nagB – Glucosamine-6-phosphate deaminase in Akkermansia muciniphila

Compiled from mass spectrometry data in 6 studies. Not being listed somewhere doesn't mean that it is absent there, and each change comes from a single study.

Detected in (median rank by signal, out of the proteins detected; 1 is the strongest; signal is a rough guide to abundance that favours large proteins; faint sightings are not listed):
  cultured cells  #220 of 1400 (4 studies, 20 to 470)
  feces (Mus musculus with Bacteroides caecimuris with Akkermansia muciniphila)  #660 of 3900 (1 study)

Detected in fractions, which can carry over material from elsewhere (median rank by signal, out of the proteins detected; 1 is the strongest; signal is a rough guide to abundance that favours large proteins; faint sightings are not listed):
  cultured cells, EV-free supernatant  #11 of 1000 (1 study)

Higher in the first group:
  feces of gnotobiotic mice colonized with Bacteroides caecimuris | added Akkermansia muciniphila vs Bacteroides caecimuris alone, in control mice | quantified only in wild type, +Akkermansia (n=6)
  feces of gnotobiotic mice colonized with Bacteroides caecimuris | added Akkermansia muciniphila vs Bacteroides caecimuris alone, in Hsp60-deleted mice | quantified only in Hsp60 deletion, +Akkermansia (n=6)

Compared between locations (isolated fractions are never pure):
  secreted fractions of Akkermansia muciniphila culture medium | extracellular vesicles vs EV-free supernatant | 450× lower (n=3)